# VIT_14s0030g02020 – NADP-dependent oxidoreductase domain-containing protein, Vitis vinifera

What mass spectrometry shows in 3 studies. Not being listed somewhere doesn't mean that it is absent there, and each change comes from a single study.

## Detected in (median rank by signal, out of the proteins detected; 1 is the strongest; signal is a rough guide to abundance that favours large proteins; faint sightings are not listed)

- berry mesocarp [no. 260 of 1400 (1 study)]
- leaf petiole (Vitis vinifera with Grapevine red blotch virus) [no. 820 of 4000 (1 study)]
- young leaf (Vitis vinifera with Grapevine red blotch virus) [no. 900 of 2400 (1 study)]
- berry skin (Vitis vinifera with Vitis labrusca) [no. 520 of 820 (1 study)]
- leaf [no. 1000 of 2900 (1 study)]
- leaf (Vitis vinifera with Grapevine red blotch virus) [no. 1100 of 3000 (1 study)]
- leaf petiole [no. 1300 of 3900 (1 study)]
- young leaf [no. 1100 of 2400 (1 study)]

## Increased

- veraison vs pre-veraison [berry mesocarp of Niagara Rosada grapevine]: 1.9× (n=3)

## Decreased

- post-veraison vs veraison [berry mesocarp of Niagara Rosada grapevine]: 1.8× (n=3)